Proteins of the Atlantic salmon telencephalon at 14 °C (rows 1–269 of 9704)

The telencephalon, the fish forebrain involved in learning, memory and social behaviour, was dissected from post-smolt Atlantic salmon (about 450 g). The fish were the control group of a ten-week warming trial and were held in seawater at 15 °C and then 14 °C.

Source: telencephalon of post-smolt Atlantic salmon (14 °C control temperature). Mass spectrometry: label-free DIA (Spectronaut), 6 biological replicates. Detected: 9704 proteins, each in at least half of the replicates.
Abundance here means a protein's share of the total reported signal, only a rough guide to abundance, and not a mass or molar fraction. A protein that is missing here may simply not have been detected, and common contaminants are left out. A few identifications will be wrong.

Rank,Symbol,Accession,Name,Abundance (%),Found in
1,LOC106601614,A0A1S3RCE4,Tubulin beta chain,4.5,6/6
2,LOC100380681,A0A1S3P554,Tubulin alpha chain,4.2,6/6
3,LOC106564005,A0A1S3L3A7,"Actin, cytoplasmic 1-like",2.5,6/6
4,B3GLT,C0HB26,"Beta-1,3-glucosyltransferase",2,6/6
5,FABP4,B5XC76,"Fatty acid-binding protein, adipocyte",1.8,6/6
6,LOC106586921,A0A1S3PSE3,Tubulin alpha chain,1.6,6/6
7,LOC106600082,A0A1S3R432,Histone H4,1.5,6/6
8,TBB5,B5X0U5,Tubulin beta chain,0.95,6/6
9,LOC106574724,A0A1S3MSS7,Sodium/potassium-transporting ATPase subunit alpha,0.89,6/6
10,dpyl3,A0A1S3RP29,Dihydropyrimidinase-related protein 3 isoform X1,0.88,6/6
11,G3P,B5X3K2,Glyceraldehyde-3-phosphate dehydrogenase,0.87,6/6
12,ENOA,B5X1B5,phosphopyruvate hydratase,0.83,6/6
13,atp5a1,A0A1S3PEL4,ATP synthase subunit alpha,0.77,6/6
14,LOC100196679,A0A1S3MVJ3,ATP synthase subunit beta,0.75,6/6
15,KCRB,B5X0S0,creatine kinase,0.75,6/6
16,LOC106569359,A0A1S3LZ38,Histone H2B,0.71,6/6
17,LOC106580784,A0A1S3NQH2,14-3-3 protein epsilon-like isoform X1,0.69,6/6
18,H2AX,B5X5B2,Histone H2A,0.68,6/6
19,LOC106607262,A0A1S3S5A7,Synaptic vesicle membrane protein VAT-1 homolog,0.65,6/6
20,LOC106575536,A0A1S3MWG7,Tubulin alpha chain,0.63,6/6
21,LOC106605407,A0A1S3RX73,Tubulin beta chain,0.59,6/6
22,LOC106563220,A0A1S3KZP8,Dihydropyrimidinase-related protein 2 isoform X1,0.59,6/6
23,tbb2c,A0A1S3STF6,Tubulin beta chain,0.59,6/6
24,COF2,B5XB84,Cofilin-2,0.55,6/6
25,LOC106564629,A0A1S3L5L9,Glial fibrillary acidic protein-like,0.53,6/6
26,LOC106587214,A0A1S3PT31,Pyruvate kinase,0.51,6/6
27,ppia1,B5DG94,Peptidyl-prolyl cis-trans isomerase,0.47,6/6
28,LOC106585868,A0A1S3PK89,Malate dehydrogenase,0.47,6/6
29,LOC106590085,A0A1S3Q809,Tubulin beta chain,0.45,6/6
30,ALDOA,C0H9I1,Fructose-bisphosphate aldolase,0.45,6/6
31,EPD1,B5X8W5,Ependymin-1,0.43,6/6
32,MDHM,B5DGS5,Malate dehydrogenase,0.43,6/6
33,LOC106606192,A0A1S3S0M7,"Actin, non-muscle 6.2",0.41,6/6
34,ef1a,B5DG10,Elongation factor 1-alpha,0.41,6/6
35,h3f3a,B5DG71,Histone H3,0.4,6/6
36,KCRT,B5X6F1,creatine kinase,0.39,6/6
37,LOC106599713,A0A1S3R3R0,Tubulin beta chain,0.38,6/6
38,LDHB,B5X4K4,L-lactate dehydrogenase,0.37,6/6
39,TBB1,C0H808,Tubulin beta chain,0.37,6/6
40,GSTA,B5XFP8,Glutathione S-transferase A,0.32,6/6
41,LOC106605102,A0A1S3RUC3,Sodium/potassium-transporting ATPase subunit alpha,0.31,6/6
42,FABP7,B5XFW4,"Fatty acid-binding protein, brain",0.31,6/6
43,LOC106613013,B5X3U6,Heat shock cognate 70 kDa protein-like isoform X2,0.3,6/6
44,LOC100194623,A0A1S2X3Z6,Fructose-bisphosphate aldolase,0.3,6/6
45,VDAC2,B5X2M6,Voltage-dependent anion-selective channel protein 2,0.28,6/6
46,hba,P11251,Hemoglobin subunit alpha,0.28,6/6
47,ADT2,B5DGZ0,ADP/ATP translocase,0.27,6/6
48,UCHL1,B5XER4,Ubiquitin carboxyl-terminal hydrolase,0.26,6/6
49,LOC106613051,A0A1S3T1E0,Tubulin beta chain,0.26,6/6
50,hs90b,A0A1S3S744,Heat shock protein HSP 90-beta isoform X1,0.25,6/6
51,LOC106583880,A0A1S3P8Q1,Vesicle-fusing ATPase,0.25,6/6
52,ina,A0A1S3N367,Alpha-internexin,0.24,6/6
53,LOC106584177,A0A1S3PAD1,Glutamine synthetase,0.23,6/6
54,LOC106584897,A0A1S3PE89,calcium/calmodulin-dependent protein kinase,0.23,6/6
55,LOC106600414,A0A1S3R4Z5,dynamin GTPase,0.22,6/6
56,LOC100194640,B5DGS3,Isocitrate dehydrogenase,0.22,6/6
57,LOC106567513,A0A1S3LN87,Dihydropyrimidinase-related protein 3-like isoform X1,0.22,6/6
58,LOC106566973,A0A1S3LJL5,"Keratin, type II cytoskeletal 8-like",0.22,6/6
59,LOC106582524,B5DH01,Tubulin alpha chain,0.22,6/6
60,VDAC1,B5X3F1,Voltage-dependent anion-selective channel protein 1,0.21,6/6
61,LOC106565438,A0A1S3LAS3,Tubulin alpha chain,0.2,6/6
62,LOC106561670,A0A1S3KRH5,L-lactate dehydrogenase,0.2,6/6
63,LOC106567728,A0A1S3LPG2,Neural cell adhesion molecule 1-like isoform X1,0.19,6/6
64,LOC106566383,A0A1S3LFV3,phosphopyruvate hydratase,0.19,6/6
65,TPIS,B5XB51,Triosephosphate isomerase,0.19,6/6
66,epd2,P28772,Ependymin-2,0.19,6/6
67,VATA,B5X161,H(+)-transporting two-sector ATPase,0.19,6/6
68,LOC100194659,B5DGL2,Ubiquitin-60S ribosomal protein L40,0.18,6/6
69,K2C8,B5X320,"Keratin, type II cytoskeletal 8",0.17,6/6
70,idh3a,A0A1S3SIH5,Isocitrate dehydrogenase,0.17,6/6
71,LOC106564313,A0A1S3L4W8,Phosphoglycerate mutase,0.17,6/6
72,LOC106585556,A0A1S3PID8,Dihydropyrimidinase-related protein 2-like,0.17,6/6
73,LOC106608154,A0A1S3SAL8,Ras-related protein Rab-15-like,0.16,6/6
74,LOC106608170,A0A1S3SAQ3,"Actin, alpha cardiac muscle 1-like",0.16,6/6
75,LOC106595370,A0A1S3QQ82,Fascin,0.16,6/6
76,fabp3,Q6R758,"Fatty acid-binding protein, heart",0.16,6/6
77,LOC106582657,A0A1S3P1I0,14-3-3 protein beta/alpha-1,0.15,6/6
78,LOC106580568,A0A1S3NPS0,ATP synthase subunit alpha,0.15,6/6
79,LOC106566654,A0A1S3LHE4,14-3-3 protein beta/alpha-2,0.15,6/6
80,LOC106601239,A0A1S3R8S7,"Aconitate hydratase, mitochondrial",0.15,6/6
81,tuba8l2,B5DGE8,Tubulin alpha chain,0.15,6/6
82,LOC106581108,A0A1S3NSD7,Clathrin heavy chain,0.14,6/6
83,LOC106601018,A0A1S3R886,Heat shock 70 kDa protein-like,0.14,6/6
84,kad,B5DGM5,Adenylate kinase isoenzyme 1,0.14,6/6
85,ATP5H,C0H715,"ATP synthase subunit d, mitochondrial",0.14,6/6
86,GBB1,B5X1F5,Guanine nucleotide-binding protein G(I)/G(S)/G(T) subunit beta-1 isoform X1,0.14,6/6
87,H2AW,B5X351,Core histone macro-H2A,0.14,6/6
88,NDKA,B5XCJ8,Nucleoside diphosphate kinase,0.13,6/6
89,LOC106573351,A0A1S3ML35,Amino acid transporter,0.13,6/6
90,ANX13,B5X1G1,Annexin,0.13,6/6
91,gnao1,A0A1S3MMQ7,Guanine nucleotide-binding protein G(O) subunit alpha isoform X1,0.13,6/6
92,LOC106572620,A0A1S3MH76,Rab GDP dissociation inhibitor,0.13,6/6
93,LOC106577998,A0A1S3NA50,Protein NDRG2,0.13,6/6
94,S100B,B9ELB9,Calcium binding protein beta,0.13,6/6
95,ANXA5,B5XAE0,Annexin,0.13,6/6
96,LOC106565226,A0A1S3L9R8,"Keratin, type II cytoskeletal 8-like",0.13,6/6
97,1433B,B5XDE4,14-3-3 protein theta,0.13,6/6
98,LOC106609353,A0A1S3SGW5,Rab GDP dissociation inhibitor,0.13,6/6
99,COX41,B5XF90,Cytochrome c oxidase subunit 4,0.13,6/6
100,LOC106572524,A0A1S3MGM4,Citrate synthase,0.12,6/6
101,GSTP1,B5XBZ2,Glutathione S-transferase,0.12,6/6
102,LOC106607300,A0A1S3S5I4,V-type proton ATPase subunit a,0.12,6/6
103,LOC106575987,A0A1S3MYF6,Copine-8 isoform X1,0.12,6/6
104,LOC106563481,A0A1S3L0Y0,Peroxiredoxin-5,0.12,6/6
105,PPIA,B9EPT4,Peptidyl-prolyl cis-trans isomerase,0.12,6/6
106,LOC106582505,A0A1S3P0L0,Tubulin alpha chain,0.12,6/6
107,trf,A0A1S3R1S1,Serotransferrin,0.12,6/6
108,VIME,B5X4G3,Vimentin,0.12,6/6
109,LOC106569430,A0A1S3LZI6,Transitional endoplasmic reticulum ATPase,0.12,6/6
110,EF2,B5X1W2,Elongation factor 2,0.12,6/6
111,atp5f1,B5DGH4,ATP synthase subunit b,0.11,6/6
112,vdac3,A0A1S3NNQ5,Voltage-dependent anion channel 3 isoform X1,0.11,6/6
113,LOC106562832,A0A1S3KXD9,"Spectrin alpha chain, non-erythrocytic 1-like isoform X1",0.11,6/6
114,STX1B,B5XA81,Syntaxin-1B,0.11,6/6
115,LOC106583351,A0A1S3P5Q0,Triosephosphate isomerase,0.11,6/6
116,LOC106587424,A0A1S3PUE1,Guanine nucleotide-binding protein G(O) subunit alpha-like,0.11,6/6
117,ap180,A0A1S3M9X5,Clathrin coat assembly protein AP180 isoform X1,0.11,6/6
118,LOC106586883,A0A1S3PQV6,Hemopexin,0.11,6/6
119,LOC106567585,A0A1S3LNZ6,Olfactory marker protein-like,0.11,6/6
120,LOC106577387,A0A1S3N608,Malate dehydrogenase,0.11,6/6
121,vat1,A0A1S3NFL0,Synaptic vesicle membrane protein VAT-1 homolog,0.11,6/6
122,LOC106603064,A0A1S3RIQ4,Pyruvate dehydrogenase E1 component subunit alpha,0.1,6/6
123,LOC106562702,A0A1S3KY07,Voltage-dependent anion-selective channel protein 2-like isoform X1,0.1,6/6
124,col1a2,A0A1S3Q205,Collagen alpha-2(I) chain isoform X1,0.1,6/6
125,LOC106609471,A0A1S3SHK5,V-type proton ATPase subunit E 1-like,0.1,6/6
126,LOC100136353,O57560,Nucleoside diphosphate kinase,0.099,6/6
127,VATG1,B5X5Q3,V-type proton ATPase subunit G,0.099,6/6
128,VATB2,B5X274,Vacuolar proton pump subunit B,0.098,6/6
129,LOC106571252,A0A1S3M8M5,14-3-3 protein zeta,0.098,6/6
130,CALM,B5DGN6,Calmodulin,0.097,6/6
131,PP2AB,B5X1D2,Serine/threonine-protein phosphatase,0.097,6/6
132,LOC106565373,A0A1S3LA94,non-specific serine/threonine protein kinase,0.095,6/6
133,atp5c1,B5DGC9,ATP synthase subunit gamma,0.094,6/6
134,LOC106606208,A0A1S3S055,Ras-related C3 botulinum toxin substrate 1-like,0.094,6/6
135,LOC106563129,A0A1S3KYV8,Syntaxin-binding protein 1-like isoform X1,0.092,6/6
136,PGK,B5X0U6,Phosphoglycerate kinase,0.089,6/6
137,LOC106603043,A0A1S3RHD4,ADP/ATP translocase,0.089,6/6
138,LOC106589387,A0A1S3Q4A0,"Actin, aortic smooth muscle",0.088,6/6
139,aldoc,A0A1S3L341,Fructose-bisphosphate aldolase,0.088,6/6
140,LOC106603110,A0A1S3RHX9,Neuronal migration protein doublecortin-like isoform X1,0.087,6/6
141,LOC106572604,A0A1S3MHP9,Tubulin alpha chain,0.087,6/6
142,PDIA3,B5X1H7,Protein disulfide-isomerase,0.086,6/6
143,AT233,B5X5J7,Sodium/potassium-transporting ATPase subunit beta,0.085,6/6
144,LOC106563593,A0A1S3L1F9,H(+)-transporting two-sector ATPase,0.084,6/6
145,CAPSL,B5XGN9,Calcyphosin-like protein,0.083,6/6
146,LOC106582685,A0A1S3P1P9,Copine-5-like isoform X1,0.082,6/6
147,TCPQ,B5X4M2,T-complex protein 1 subunit theta,0.082,6/6
148,LOC106589533,A0A1S3Q538,"Aconitate hydratase, mitochondrial",0.082,6/6
149,LOC106577905,A0A1S3N962,ATP-dependent RNA helicase,0.081,6/6
150,LOC100194724,A0A1S3NYI0,"ATP synthase subunit O, mitochondrial",0.08,6/6
151,dnm1,A0A1S3KZR4,dynamin GTPase,0.079,6/6
152,LOC106587691,A0A1S3PX34,Aminopeptidase,0.077,6/6
153,ACTN1,C0H9I5,Alpha-actinin-1,0.076,6/6
154,ATP5E,B5XCB0,"ATP synthase subunit epsilon, mitochondrial",0.075,6/6
155,LOC106583920,A0A1S3P947,AP-2 complex subunit alpha,0.075,6/6
156,f10a1,A0A1S3R8D6,Hsc70-interacting protein isoform X1,0.075,6/6
157,LOC106561706,A0A1S3KS25,Endoplasmin-like,0.074,6/6
158,LOC100380745,A0A1S3LPA3,AP complex subunit beta,0.074,6/6
159,hsp90,Q9W6K6,Heat shock protein 90-beta 1,0.073,6/6
160,LOC100136430,A0A1S3NZN6,"60 kDa heat shock protein, mitochondrial",0.073,6/6
161,LOC106560389,A0A1S3KJ33,Desmocollin-2-like isoform X1,0.073,6/6
162,LOC106569199,A0A1S3LY04,Glutamine synthetase,0.073,6/6
163,pdhb,A0A1S3P8E8,Pyruvate dehydrogenase E1 component subunit beta,0.073,6/6
164,phb,B5X2M2,Prohibitin,0.072,6/6
165,LOC106563390,A0A1S3L0D4,Vesicle-associated membrane protein 2-like,0.071,6/6
166,LOC106613741,B5DGP8,Cold-inducible RNA-binding protein B-like isoform X2,0.071,6/6
167,LOC106571703,A0A1S3MC75,Protein Z-dependent protease inhibitor-like,0.07,6/6
168,IDHP,B5DGS2,Isocitrate dehydrogenase,0.07,6/6
169,COII,E2JDK6,Cytochrome c oxidase subunit 2,0.069,6/6
170,LOC106564541,A0A1S3L597,Neuronal-specific septin-3-like,0.069,6/6
171,LOC106573575,A0A1S3MN14,Ras-related protein Rab-11B-like,0.069,6/6
172,rtn4,A0A1S3N4P5,Reticulon,0.069,6/6
173,LOC106610295,A0A1S3SL41,Endophilin-A1-like isoform X1,0.069,6/6
174,sucla2,A0A1S3PNS2,Succinate--CoA ligase,0.068,6/6
175,PGAM1,B5X0R8,Phosphoglycerate mutase,0.067,6/6
176,LOC106586335,A0A1S3PMV4,Isocitrate dehydrogenase,0.067,6/6
177,LOC106588477,A0A1S3Q0Q2,Adenylyl cyclase-associated protein,0.067,6/6
178,LOC106585993,A0A1S3PKQ1,Protein RUFY3-like,0.067,6/6
179,LOC106598524,A0A1S3QY65,Neurofilament medium polypeptide-like,0.067,6/6
180,atp5l,M4UZU2,ATP synthase subunit,0.067,6/6
181,LOC106588414,A0A1S3PYY4,Sodium/potassium-transporting ATPase subunit alpha,0.066,6/6
182,pgk1,B5DFX8,Phosphoglycerate kinase,0.066,6/6
183,RPS18,A7KIL2,40S ribosomal protein S18,0.066,6/6
184,LOC106572042,A0A1S3MDF3,Transforming protein RhoA-like isoform X1,0.065,6/6
185,AT1B4,C0HB29,Sodium/potassium-transporting ATPase subunit beta,0.065,6/6
186,acat1,A0A1S3RKS1,"Acetyl-CoA acetyltransferase, mitochondrial",0.064,6/6
187,P84408,P84408,Histone H1,0.064,6/6
188,ckm2,B5DGP0,creatine kinase,0.064,6/6
189,PYGM,C0H8W5,"Alpha-1,4 glucan phosphorylase",0.063,6/6
190,PHB2,B5XEI9,Prohibitin,0.063,6/6
191,CYC,B9EMJ0,Cytochrome c,0.063,6/6
192,LOC106561079,A0A1S3KN82,40S ribosomal protein S13,0.063,6/6
193,LOC100380661,A0A1S3LLA1,Synaptophysin,0.063,6/6
194,LOC106584187,B5DGU5,Proteasome subunit alpha type,0.062,6/6
195,LOC106601051,A0A1S3R992,Hemoglobin subunit beta-like,0.062,6/6
196,LOC106599584,A0A1S3R1W4,Ras-related protein Rab-2A,0.062,6/6
197,LOC106598511,A0A1S3QYR0,Reticulon,0.061,6/6
198,LOC106588656,A0A1S3Q054,Alpha-internexin-like isoform X1,0.061,6/6
199,LOC106604734,A0A1S3RTL5,Ras-related protein Rab-6A-like isoform X3,0.061,6/6
200,LOC106564857,A0A1S3L755,Malate dehydrogenase,0.06,6/6
201,LOC106576317,A0A1S3N085,Synaptotagmin,0.06,6/6
202,tbb3,A0A1S3PVD9,Tubulin beta-3 chain isoform X1,0.06,6/6
203,HEBP2,B5X719,Heme-binding protein 2,0.06,6/6
204,ECHB,C0H9B8,"Trifunctional enzyme subunit beta, mitochondrial",0.059,6/6
205,LOC106576044,A0A1S3MYQ5,Synapsin-3-like,0.058,6/6
206,LOC106574227,A0A1S3MQ90,Uncharacterized protein C7orf57 homolog isoform X1,0.058,6/6
207,LOC106580348,A0A1S3NNE9,T-complex protein 1 subunit gamma,0.058,6/6
208,LOC106568457,A0A1S3LTI2,Alpha-synuclein-like isoform X1,0.058,6/6
209,LOC106565032,A0A1S3L8E0,Copine-3-like isoform X1,0.057,6/6
210,TCPA,C0HA30,T-complex protein 1 subunit alpha,0.057,6/6
211,LOC106611464,A0A1S3SS37,Serine/arginine-rich splicing factor 5-like,0.057,6/6
212,rps25,B5DGJ2,40S ribosomal protein S25,0.057,6/6
213,LOC106568273,A0A1S3LSJ8,Voltage-dependent anion-selective channel protein 2-like isoform X1,0.057,6/6
214,hspa8,B5DFX7,Heat shock cognate 70 kDa protein,0.056,6/6
215,LOC106583126,A0A1S3P4B5,F-box only protein 2-like,0.056,6/6
216,GLNA,B5XCB2,Glutamine synthetase,0.056,6/6
217,LOC106565238,A0A1S3LAV2,Dihydropyrimidinase-related protein 2-like,0.056,6/6
218,cotl1,A0A1S3MNM7,Coactosin-like protein,0.055,6/6
219,gnb2l1,B5DFX3,Guanine nucleotide binding protein (G protein) beta polypeptide 2-like 1,0.054,6/6
220,syp,A0A1S3MIH6,Synaptophysin isoform X1,0.054,6/6
221,pp2bc,A0A1S3L047,Serine/threonine-protein phosphatase,0.054,6/6
222,LOC106602057,A0A1S3RC93,Coilin-like isoform X1,0.054,4/6
223,TDX,B5XCW3,Peroxiredoxin,0.053,6/6
224,actc1,A0A1S3RC63,"Actin, alpha cardiac muscle 1",0.053,6/6
225,gdh2,Q7ZZL0,Glutamate dehydrogenase,0.053,6/6
226,TBA,B5X0S5,Tubulin alpha chain,0.052,6/6
227,STMN1,B5X953,Stathmin,0.052,6/6
228,LOC106587404,A0A1S3PU63,Aspartate aminotransferase,0.052,6/6
229,LOC106587500,A0A1S3PUS9,Coatomer subunit beta-like,0.051,6/6
230,LOC106567502,A0A1S3LMU3,Septin,0.051,6/6
231,LOC106595636,A0A1S3QS03,Methylthioribose-1-phosphate isomerase,0.051,6/6
232,LOC106610028,A0A1S3SJV4,Succinate--CoA ligase,0.051,6/6
233,LOC106562310,A0A1S3KVA7,AP-2 complex subunit alpha,0.05,6/6
234,rtn1,A0A1S3SPE9,Reticulon,0.05,6/6
235,TCPB,B5X2M8,T-complex protein 1 subunit beta,0.05,6/6
236,stip1,B5DG46,Stress-induced-phosphoprotein 1 (Hsp70/Hsp90-organizing),0.05,6/6
237,uqcrc2,B5DGG6,"Cytochrome b-c1 complex subunit 2, mitochondrial",0.049,6/6
238,LOC106612458,A0A1S3SXL9,Serine/threonine-protein phosphatase 2A 65 kDa regulatory subunit A beta isoform,0.049,6/6
239,LOC106573600,A0A1S3MM07,Cold-inducible RNA-binding protein B-like isoform X1,0.048,6/6
240,LOC106587651,B9EM17,Transaldolase,0.048,6/6
241,GRP75,C0HAF8,"Stress-70 protein, mitochondrial",0.048,6/6
242,ARF1,B5X3Q1,ADP-ribosylation factor,0.048,6/6
243,LOC106586934,A0A1S3PR98,Tubulin beta chain,0.048,6/6
244,LOC106589632,A0A1S3Q7E3,Collagen alpha-1(I) chain-like,0.048,6/6
245,LOC106571954,A0A1S3MD84,Poly(RC)-binding protein 2 isoform X1,0.047,6/6
246,LOC106565806,A0A1S3LCZ9,"Cytochrome b-c1 complex subunit 1, mitochondrial-like",0.047,6/6
247,LOC106572585,A0A1S3MH19,Heterogeneous nuclear ribonucleoprotein A1-like isoform X1,0.047,6/6
248,LOC106579285,A0A1S3NGG2,Cytosolic non-specific dipeptidase-like,0.047,6/6
249,NDUS3,B5XG99,"NADH dehydrogenase [ubiquinone] iron-sulfur protein 3, mitochondrial",0.047,6/6
250,LOC106568505,A0A1S3LU53,Tubulin alpha chain,0.047,6/6
251,mapk1,A0A1S3M6Y0,Mitogen-activated protein kinase,0.047,6/6
252,LOC106612629,A0A1S3SYN2,Uncharacterized protein LOC106612629,0.047,6/6
253,LOC106587747,A0A1S3PVZ9,Microtubule-associated protein 1A-like,0.047,6/6
254,trap1,A0A1S3S1N7,"Heat shock protein 75 kDa, mitochondrial",0.046,6/6
255,LOC100380691,A0A1S3RMN0,Guanine nucleotide-binding protein G(I)/G(S)/G(T) subunit beta-2,0.046,6/6
256,VATH,B5X1Y1,V-type proton ATPase subunit H,0.046,6/6
257,arpc1a,A0A1S3QRD5,Actin-related protein 2/3 complex subunit,0.045,6/6
258,ahcy,B5DGE0,Adenosylhomocysteinase,0.045,6/6
259,LOC106583101,A0A1S3P469,"Succinate dehydrogenase [ubiquinone] iron-sulfur subunit, mitochondrial",0.045,6/6
260,dlat,A0A1S3RNK4,Acetyltransferase component of pyruvate dehydrogenase complex,0.045,6/6
261,SYF1,C0HB68,Pre-mRNA-splicing factor SYF1,0.045,6/6
262,LOC106603154,B5DGL5,peptidylprolyl isomerase,0.045,6/6
263,LOC106609344,A0A1S3SGT2,"Aconitate hydratase, mitochondrial",0.044,6/6
264,LOC106579140,A0A1S3NFI6,V-type proton ATPase subunit C,0.044,6/6
265,KCRU,B5X248,creatine kinase,0.044,6/6
266,LOC106563054,A0A1S3KYH8,Vacuolar proton pump subunit B,0.044,6/6
267,LOC106565818,A0A1S3LD21,Ras-related protein Rab-7a,0.044,6/6
268,6PGD,C0H9U3,"6-phosphogluconate dehydrogenase, decarboxylating",0.044,6/6
269,LOC106590208,A0A1S3Q8Z2,Carbonic anhydrase,0.044,6/6

Besides tubulins, glycolytic enzymes and collapsin response mediator proteins, ependymin-1 ranks high. Ependymin is a teleost glycoprotein abundant in brain tissue and cerebrospinal fluid.